VIT_16s0022g02100, Embryo-specific protein ATS3B in Vitis vinifera

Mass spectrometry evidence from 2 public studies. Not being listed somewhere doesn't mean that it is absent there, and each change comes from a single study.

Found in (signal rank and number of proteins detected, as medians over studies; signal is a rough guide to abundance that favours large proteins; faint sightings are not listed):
- leaf petiole; #370 of 3900 (1 study)
- leaf petiole (Vitis vinifera with Grapevine red blotch virus); #380 of 4000 (1 study)
- berry mesocarp; #370 of 1400 (1 study)

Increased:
- veraison vs pre-veraison — berry mesocarp of Niagara Rosada grapevine — 1.9x (n=3)
- post-veraison vs pre-veraison — berry mesocarp of Niagara Rosada grapevine — 2.3x (n=3)